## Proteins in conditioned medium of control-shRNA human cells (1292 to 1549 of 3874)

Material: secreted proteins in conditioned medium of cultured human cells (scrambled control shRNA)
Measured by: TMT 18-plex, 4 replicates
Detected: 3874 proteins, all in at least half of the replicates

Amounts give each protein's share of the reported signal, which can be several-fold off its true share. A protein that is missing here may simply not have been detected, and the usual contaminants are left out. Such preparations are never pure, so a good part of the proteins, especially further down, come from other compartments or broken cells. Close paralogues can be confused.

Platelet-derived growth factor subunit A (PDGFA) [P04085]: 66 ppm; Transcription elongation factor A protein 1 (TCEA1) [P23193]: 66 ppm; CYFIP-related Rac1 interactor A (CYRIA) [Q9H0Q0]: 66 ppm; Out at first protein homolog (OAF) [Q86UD1]: 66 ppm; Scaffold attachment factor B1 (SAFB) [Q15424]: 66 ppm; Elongin-B (ELOB) [Q15370]: 65 ppm; C-Jun-amino-terminal kinase-interacting protein 4 (SPAG9) [O60271]: 65 ppm; Procollagen galactosyltransferase 1 (COLGALT1) [Q8NBJ5]: 65 ppm; HLA class I histocompatibility antigen, B alpha chain (HLA-B) [P01889]: 65 ppm; Peroxisomal ATPase PEX1 (PEX1) [O43933]: 65 ppm; Ras-related protein Ral-A (RALA) [P11233]: 64 ppm; Protein transport protein Sec24D (SEC24D) [O94855]: 64 ppm; Fragile X messenger ribonucleoprotein 1 (FMR1) [Q06787]: 64 ppm.
Testin (TES) [Q9UGI8]: 64 ppm; N-alpha-acetyltransferase 50 (NAA50) [Q9GZZ1]: 64 ppm; COP9 signalosome complex subunit 4 (COPS4) [Q9BT78]: 64 ppm; Protein phosphatase 1G (PPM1G) [O15355]: 64 ppm; Structural maintenance of chromosomes protein 1A (SMC1A) [Q14683]: 63 ppm; Acylphosphatase-2 (ACYP2) [P14621]: 63 ppm; N-alpha-acetyltransferase 10 (NAA10) [P41227]: 63 ppm; Small nuclear ribonucleoprotein Sm D3 (SNRPD3) [P62318]: 63 ppm; Activated RNA polymerase II transcriptional coactivator p15 (SUB1) [P53999]: 63 ppm; Cytosolic purine 5'-nucleotidase (NT5C2) [P49902]: 63 ppm; Ras-related protein Ral-B (RALB) [P11234]: 63 ppm; Immunity-related GTPase family Q protein (IRGQ) [Q8WZA9]: 63 ppm; Splicing factor 3B subunit 2 (SF3B2) [Q13435]: 63 ppm.
Major vault protein (MVP) [Q14764]: 63 ppm; Translation machinery-associated protein 7 (TMA7) [Q9Y2S6]: 63 ppm; Parafibromin (CDC73) [Q6P1J9]: 63 ppm; Gamma-aminobutyric acid receptor-associated protein-like 1 (GABARAPL1) [Q9H0R8]: 62 ppm; Beta-arrestin-2 (ARRB2) [P32121]: 62 ppm; Protein O-linked-mannose beta-1,2-N-acetylglucosaminyltransferase 1 (POMGNT1) [Q8WZA1]: 62 ppm; DnaJ homolog subfamily C member 7 (DNAJC7) [Q99615]: 62 ppm; Guanidinoacetate N-methyltransferase (GAMT) [Q14353]: 62 ppm; NEDD8-activating enzyme E1 catalytic subunit (UBA3) [Q8TBC4]: 62 ppm; Oxysterol-binding protein 1 (OSBP) [P22059]: 62 ppm; Epididymis-specific alpha-mannosidase (MAN2B2) [Q9Y2E5]: 61 ppm; Endoribonuclease LACTB2 (LACTB2) [Q53H82]: 61 ppm; Drebrin-like protein (DBNL) [Q9UJU6]: 61 ppm.
WD repeat-containing protein 5 (WDR5) [P61964]: 61 ppm; ATP-dependent RNA helicase DDX42 (DDX42) [Q86XP3]: 61 ppm; Adipose-secreted signaling protein (ADISSP) [Q9GZN8]: 61 ppm; Four and a half LIM domains protein 2 (FHL2) [Q14192]: 61 ppm; ADP-ribosylation factor-like protein 3 (ARL3) [P36405]: 61 ppm; Glutaredoxin-1 (GLRX) [P35754]: 61 ppm; Profilin-2 (PFN2) [P35080]: 61 ppm; UDP-glucose 4-epimerase (GALE) [Q14376]: 61 ppm; GDP-mannose 4,6 dehydratase (GMDS) [O60547]: 61 ppm; Cell division control protein 42 homolog (CDC42) [P60953]: 61 ppm; N-myc-interactor (NMI) [Q13287]: 60 ppm; S-adenosylhomocysteine hydrolase-like protein 1 (AHCYL1) [O43865]: 60 ppm; Rap1 GTPase-GDP dissociation stimulator 1 (RAP1GDS1) [P52306]: 60 ppm.
Protein phosphatase 1 regulatory subunit 7 (PPP1R7) [Q15435]: 60 ppm; ATPase GET3 (GET3) [O43681]: 60 ppm; U1 small nuclear ribonucleoprotein 70 kDa (SNRNP70) [P08621]: 60 ppm; Large ribosomal subunit protein eL34 (RPL34) [P49207]: 60 ppm; Receptor-type tyrosine-protein phosphatase S (PTPRS) [Q13332]: 60 ppm; Rho guanine nucleotide exchange factor 1 (ARHGEF1) [Q92888]: 60 ppm; Rho-associated protein kinase 1 (ROCK1) [Q13464]: 60 ppm; Neurogenic locus notch homolog protein 2 (NOTCH2) [Q04721]: 60 ppm; Membrane cofactor protein (CD46) [P15529]: 60 ppm; Probable bifunctional dTTP/UTP pyrophosphatase/methyltransferase protein (ASMTL) [O95671]: 60 ppm; Coatomer subunit gamma-2 (COPG2) [Q9UBF2]: 60 ppm; Sialidase-1 (NEU1) [Q99519]: 60 ppm; Signal transducer and activator of transcription 1-alpha/beta (STAT1) [P42224]: 59 ppm.
Protein S100-A10 (S100A10) [P60903]: 59 ppm; NAD-dependent malic enzyme, mitochondrial (ME2) [P23368]: 59 ppm; Regulation of nuclear pre-mRNA domain-containing protein 1B (RPRD1B) [Q9NQG5]: 59 ppm; Sulfhydryl oxidase 2 (QSOX2) [Q6ZRP7]: 59 ppm; Low-density lipoprotein receptor-related protein 6 (LRP6) [O75581]: 59 ppm; Ras-related protein Rap-1b (RAP1B) [P61224]: 59 ppm; Centrosomal protein of 170 kDa (CEP170) [Q5SW79]: 59 ppm; ATP-binding cassette sub-family F member 1 (ABCF1) [Q8NE71]: 59 ppm; Ras-related protein Rab-3A (RAB3A) [P20336]: 59 ppm; Semaphorin-3A (SEMA3A) [Q14563]: 59 ppm; Large ribosomal subunit protein uL15 (RPL27A) [P46776]: 59 ppm; GMP reductase 1 (GMPR) [P36959]: 58 ppm; Major prion protein (PRNP) [P04156]: 58 ppm.
PHD finger-like domain-containing protein 5A (PHF5A) [Q7RTV0]: 58 ppm; Astrocytic phosphoprotein PEA-15 (PEA15) [Q15121]: 58 ppm; WD40 repeat-containing protein SMU1 (SMU1) [Q2TAY7]: 58 ppm; cAMP-dependent protein kinase type II-alpha regulatory subunit (PRKAR2A) [P13861]: 58 ppm; RNA cytosine C(5)-methyltransferase NSUN2 (NSUN2) [Q08J23]: 58 ppm; Protein unc-45 homolog A (UNC45A) [Q9H3U1]: 58 ppm; Lysyl oxidase homolog 4 (LOXL4) [Q96JB6]: 58 ppm; Protein PRRC1 (PRRC1) [Q96M27]: 58 ppm; Transportin-2 (TNPO2) [O14787]: 58 ppm; Protein phosphatase 1F (PPM1F) [P49593]: 58 ppm; COP9 signalosome complex subunit 2 (COPS2) [P61201]: 57 ppm; Uridine phosphorylase 1 (UPP1) [Q16831]: 57 ppm; Glycylpeptide N-tetradecanoyltransferase 1 (NMT1) [P30419]: 57 ppm.
V-set and transmembrane domain-containing protein 2-like protein (VSTM2L) [Q96N03]: 57 ppm; Plasma protease C1 inhibitor (SERPING1) [P05155]: 57 ppm; Ras-related protein Rab-30 (RAB30) [Q15771]: 57 ppm; Eukaryotic translation initiation factor 1A, X-chromosomal (EIF1AX) [P47813]: 57 ppm; SEC23-interacting protein (SEC23IP) [Q9Y6Y8]: 57 ppm; Serine/threonine-protein phosphatase 4 catalytic subunit (PPP4C) [P60510]: 57 ppm; Serine/arginine-rich splicing factor 3 (SRSF3) [P84103]: 57 ppm; Follistatin-related protein 3 (FSTL3) [O95633]: 56 ppm; AMP deaminase 2 (AMPD2) [Q01433]: 56 ppm; THUMP domain-containing protein 1 (THUMPD1) [Q9NXG2]: 56 ppm; Recombining binding protein suppressor of hairless (RBPJ) [Q06330]: 56 ppm; Ubiquitin-conjugating enzyme E2 S (UBE2S) [Q16763]: 56 ppm; Transcription factor BTF3 (BTF3) [P20290]: 56 ppm.
NHP2-like protein 1 (SNU13) [P55769]: 56 ppm; Ras-related protein Rab-12 (RAB12) [Q6IQ22]: 56 ppm; Ras-related protein Rab-4A (RAB4A) [P20338]: 56 ppm; Structural maintenance of chromosomes protein 2 (SMC2) [O95347]: 56 ppm; Ras-related protein Rab-4B (RAB4B) [P61018]: 56 ppm; Transmembrane protein 132A (TMEM132A) [Q24JP5]: 56 ppm; Kinesin-like protein KIF11 (KIF11) [P52732]: 56 ppm; Coiled-coil domain-containing protein 25 (CCDC25) [Q86WR0]: 56 ppm; EH domain-containing protein 4 (EHD4) [Q9H223]: 56 ppm; Endothelial protein C receptor (PROCR) [Q9UNN8]: 55 ppm; Dynein light chain roadblock-type 1 (DYNLRB1) [Q9NP97]: 55 ppm; Charged multivesicular body protein 5 (CHMP5) [Q9NZZ3]: 55 ppm; Serrate RNA effector molecule homolog (SRRT) [Q9BXP5]: 55 ppm.
Eukaryotic translation initiation factor 3 subunit M (EIF3M) [Q7L2H7]: 55 ppm; Ubiquitin-conjugating enzyme E2 Z (UBE2Z) [Q9H832]: 55 ppm; Laminin subunit alpha-4 (LAMA4) [Q16363]: 55 ppm; U2 small nuclear ribonucleoprotein B'' (SNRPB2) [P08579]: 55 ppm; Protein phosphatase 1A (PPM1A) [P35813]: 55 ppm; Exportin-5 (XPO5) [Q9HAV4]: 55 ppm; Lymphokine-activated killer T-cell-originated protein kinase (PBK) [Q96KB5]: 55 ppm; NudC domain-containing protein 3 (NUDCD3) [Q8IVD9]: 55 ppm; Twisted gastrulation protein homolog 1 (TWSG1) [Q9GZX9]: 54 ppm; N-acetylgalactosamine-6-sulfatase (GALNS) [P34059]: 54 ppm; UDP-glucose 6-dehydrogenase (UGDH) [O60701]: 54 ppm; DnaJ homolog subfamily A member 2 (DNAJA2) [O60884]: 54 ppm; Ephrin type-A receptor 4 (EPHA4) [P54764]: 54 ppm.
Pyridoxal kinase (PDXK) [O00764]: 54 ppm; 3-hydroxyisobutyryl-CoA hydrolase, mitochondrial (HIBCH) [Q6NVY1]: 54 ppm; Small glutamine-rich tetratricopeptide repeat-containing protein alpha (SGTA) [O43765]: 54 ppm; Lysosomal acid phosphatase (ACP2) [P11117]: 53 ppm; COP9 signalosome complex subunit 3 (COPS3) [Q9UNS2]: 53 ppm; Golgi resident protein GCP60 (ACBD3) [Q9H3P7]: 53 ppm; Nucleolar and coiled-body phosphoprotein 1 (NOLC1) [Q14978]: 53 ppm; Scaffold attachment factor B2 (SAFB2) [Q14151]: 53 ppm; Small nuclear ribonucleoprotein-associated proteins B and B' (SNRPB) [P14678]: 53 ppm; Coiled-coil domain-containing protein 6 (CCDC6) [Q16204]: 53 ppm; Serine/threonine-protein phosphatase 2B catalytic subunit beta isoform (PPP3CB) [P16298]: 53 ppm; Beta-1,4-galactosyltransferase 1 (B4GALT1) [P15291]: 53 ppm; Phosphatidylinositol-binding clathrin assembly protein (PICALM) [Q13492]: 53 ppm.
Aminoacyl tRNA synthase complex-interacting multifunctional protein 2 (AIMP2) [Q13155]: 53 ppm; DNA replication licensing factor MCM4 (MCM4) [P33991]: 52 ppm; Large ribosomal subunit protein eL24 (RPL24) [P83731]: 52 ppm; Matrilin-2 (MATN2) [O00339]: 52 ppm; Mitotic spindle assembly checkpoint protein MAD2A (MAD2L1) [Q13257]: 52 ppm; mRNA export factor RAE1 (RAE1) [P78406]: 52 ppm; Exosome RNA helicase MTR4 (MTREX) [P42285]: 52 ppm; Cytoplasmic dynein 1 light intermediate chain 2 (DYNC1LI2) [O43237]: 52 ppm; N(4)-(beta-N-acetylglucosaminyl)-L-asparaginase (AGA) [P20933]: 52 ppm; Ester hydrolase C11orf54 (C11orf54) [Q9H0W9]: 52 ppm; Tumor necrosis factor receptor superfamily member 21 (TNFRSF21) [O75509]: 52 ppm; Prefoldin subunit 5 (PFDN5) [Q99471]: 52 ppm; WD repeat-containing protein 43 (WDR43) [Q15061]: 52 ppm.
Endophilin-A2 (SH3GL1) [Q99961]: 52 ppm; Cell division cycle 5-like protein (CDC5L) [Q99459]: 52 ppm; Sodium/potassium-transporting ATPase subunit beta-1 (ATP1B1) [P05026]: 52 ppm; Active breakpoint cluster region-related protein (ABR) [Q12979]: 52 ppm; Leucine-rich repeat flightless-interacting protein 2 (LRRFIP2) [Q9Y608]: 51 ppm; Magnesium-dependent phosphatase 1 (MDP1) [Q86V88]: 51 ppm; Ubiquitin carboxyl-terminal hydrolase 15 (USP15) [Q9Y4E8]: 51 ppm; DNA repair protein XRCC4 (XRCC4) [Q13426]: 51 ppm; Signal recognition particle subunit SRP72 (SRP72) [O76094]: 51 ppm; Small ubiquitin-related modifier 1 (SUMO1) [P63165]: 51 ppm; Pterin-4-alpha-carbinolamine dehydratase 2 (PCBD2) [Q9H0N5]: 51 ppm; Septin-10 (SEPTIN10) [Q9P0V9]: 51 ppm; tRNA (adenine(58)-N(1))-methyltransferase non-catalytic subunit TRM6 (TRMT6) [Q9UJA5]: 51 ppm.
Xaa-Pro aminopeptidase 3 (XPNPEP3) [Q9NQH7]: 51 ppm; U6 snRNA-associated Sm-like protein LSm8 (LSM8) [O95777]: 51 ppm; Tyrosine-protein phosphatase non-receptor type 23 (PTPN23) [Q9H3S7]: 50 ppm; 28 kDa heat- and acid-stable phosphoprotein (PDAP1) [Q13442]: 50 ppm; DNA-directed RNA polymerase II subunit RPB7 (POLR2G) [P62487]: 50 ppm; V-type proton ATPase subunit E 1 (ATP6V1E1) [P36543]: 50 ppm; Large ribosomal subunit protein uL23 (RPL23A) [P62750]: 50 ppm; eIF5-mimic protein 2 (BZW1) [Q7L1Q6]: 50 ppm; Asparagine synthetase [glutamine-hydrolyzing] (ASNS) [P08243]: 50 ppm; Putative RNA-binding protein Luc7-like 2 (LUC7L2) [Q9Y383]: 50 ppm; Sec1 family domain-containing protein 1 (SCFD1) [Q8WVM8]: 50 ppm; Deaminated glutathione amidase (NIT1) [Q86X76]: 49 ppm; Plasminogen activator inhibitor 2 (SERPINB2) [P05120]: 49 ppm.
Leucine-rich repeat flightless-interacting protein 1 (LRRFIP1) [Q32MZ4]: 49 ppm; Molybdopterin synthase sulfur carrier subunit (MOCS2) [O96033]: 49 ppm; Importin subunit alpha-1 (KPNA2) [P52292]: 49 ppm; ADP-ribose pyrophosphatase, mitochondrial (NUDT9) [Q9BW91]: 49 ppm; Probable ATP-dependent RNA helicase DDX46 (DDX46) [Q7L014]: 49 ppm; Bifunctional UDP-N-acetylglucosamine 2-epimerase/N-acetylmannosamine kinase (GNE) [Q9Y223]: 49 ppm; Ubiquitin-fold modifier-conjugating enzyme 1 (UFC1) [Q9Y3C8]: 49 ppm; Tight junction protein 2 (TJP2) [Q9UDY2]: 49 ppm; CD59 glycoprotein (CD59) [P13987]: 49 ppm; GTPase-activating protein and VPS9 domain-containing protein 1 (GAPVD1) [Q14C86]: 49 ppm; Phosphoribosyltransferase domain-containing protein 1 (PRTFDC1) [Q9NRG1]: 49 ppm; Far upstream element-binding protein 1 (FUBP1) [Q96AE4]: 49 ppm; Platelet-activating factor acetylhydrolase IB subunit alpha2 (PAFAH1B2) [P68402]: 49 ppm.
Protein S100-A16 (S100A16) [Q96FQ6]: 49 ppm; Vesicle-associated membrane protein-associated protein B/C (VAPB) [O95292]: 48 ppm; Large ribosomal subunit protein uL16 (RPL10) [P27635]: 48 ppm; Perilipin-3 (PLIN3) [O60664]: 48 ppm; Bis(5'-adenosyl)-triphosphatase ENPP4 (ENPP4) [Q9Y6X5]: 48 ppm; Syndecan-4 (SDC4) [P31431]: 48 ppm; Bis(5'-nucleosyl)-tetraphosphatase [asymmetrical] (NUDT2) [P50583]: 48 ppm; Ras-related protein Rab-2A (RAB2A) [P61019]: 47 ppm; Microtubule-associated protein RP/EB family member 3 (MAPRE3) [Q9UPY8]: 47 ppm; Hsp70-binding protein 1 (HSPBP1) [Q9NZL4]: 47 ppm; Programmed cell death protein 10 (PDCD10) [Q9BUL8]: 47 ppm; Supervillin (SVIL) [O95425]: 47 ppm; Neuropilin-2 (NRP2) [O60462]: 47 ppm.
1-phosphatidylinositol 4,5-bisphosphate phosphodiesterase gamma-1 (PLCG1) [P19174]: 47 ppm; Charged multivesicular body protein 1a (CHMP1A) [Q9HD42]: 47 ppm; Delta(14)-sterol reductase LBR (LBR) [Q14739]: 47 ppm; Four and a half LIM domains protein 3 (FHL3) [Q13643]: 47 ppm; Methylthioribulose-1-phosphate dehydratase (APIP) [Q96GX9]: 47 ppm; Tumor necrosis factor ligand superfamily member 15 (TNFSF15) [O95150]: 47 ppm; Tyrosine-protein phosphatase non-receptor type 1 (PTPN1) [P18031]: 47 ppm; Collagen alpha-1(IV) chain (COL4A1) [P02462]: 47 ppm; Laminin subunit alpha-3 (LAMA3) [Q16787]: 47 ppm; Chromobox protein homolog 1 (CBX1) [P83916]: 46 ppm; Dual specificity protein phosphatase 3 (DUSP3) [P51452]: 46 ppm; Small ribosomal subunit protein eS27 (RPS27) [P42677]: 46 ppm; Dihydropyrimidinase-related protein 3 (DPYSL3) [Q14195]: 46 ppm.
E3 ubiquitin-protein ligase UBR4 (UBR4) [Q5T4S7]: 46 ppm; Kinesin light chain 1 (KLC1) [Q07866]: 46 ppm; Protein LYRIC (MTDH) [Q86UE4]: 46 ppm; Prostaglandin reductase 1 (PTGR1) [Q14914]: 46 ppm; Lysosomal phospholipase A and acyltransferase (PLA2G15) [Q8NCC3]: 46 ppm; Tubulin-specific chaperone C (TBCC) [Q15814]: 46 ppm; KH domain-containing, RNA-binding, signal transduction-associated protein 3 (KHDRBS3) [O75525]: 46 ppm; Noggin (NOG) [Q13253]: 46 ppm; Monocarboxylate transporter 4 (SLC16A3) [O15427]: 46 ppm; 5-hydroxymethyl-dUMP N-hydrolase (DNPH1) [O43598]: 46 ppm; Pyridoxine-5'-phosphate oxidase (PNPO) [Q9NVS9]: 46 ppm; Ribosomal protein eS27-like (RPS27L) [Q71UM5]: 45 ppm; Annexin A3 (ANXA3) [P12429]: 45 ppm.
26S proteasome non-ATPase regulatory subunit 10 (PSMD10) [O75832]: 45 ppm; Enoyl-CoA delta isomerase 1, mitochondrial (ECI1) [P42126]: 45 ppm; Collagen alpha-1(I) chain (COL1A1) [P02452]: 45 ppm; F-box-like/WD repeat-containing protein TBL1XR1 (TBL1XR1) [Q9BZK7]: 45 ppm; ATPase inhibitor, mitochondrial (ATP5IF1) [Q9UII2]: 45 ppm; Nexilin (NEXN) [Q0ZGT2]: 45 ppm; Crk-like protein (CRKL) [P46109]: 45 ppm; Leucine-rich repeat-containing protein 20 (LRRC20) [Q8TCA0]: 45 ppm; Attractin (ATRN) [O75882]: 45 ppm; Gamma-aminobutyric acid receptor-associated protein-like 2 (GABARAPL2) [P60520]: 45 ppm; Optineurin (OPTN) [Q96CV9]: 44 ppm; MAP kinase-activated protein kinase 3 (MAPKAPK3) [Q16644]: 44 ppm; Dehydrogenase/reductase SDR family member 6 (BDH2) [Q9BUT1]: 44 ppm.
Cyclin-dependent kinases regulatory subunit 2 (CKS2) [P33552]: 44 ppm; Heterogeneous nuclear ribonucleoprotein H2 (HNRNPH2) [P55795]: 44 ppm; Large ribosomal subunit protein uL24 (RPL26) [P61254]: 44 ppm; Collagen alpha-1(VII) chain (COL7A1) [Q02388]: 44 ppm; Vasorin (VASN) [Q6EMK4]: 44 ppm; Glycogen debranching enzyme (AGL) [P35573]: 44 ppm; Serine/arginine-rich splicing factor 7 (SRSF7) [Q16629]: 44 ppm; Nucleoside diphosphate kinase homolog 7 (NME7) [Q9Y5B8]: 44 ppm; Ubiquitin-like protein 4A (UBL4A) [P11441]: 44 ppm; Ran GTPase-activating protein 1 (RANGAP1) [P46060]: 44 ppm; DNA topoisomerase 2-alpha (TOP2A) [P11388]: 43 ppm.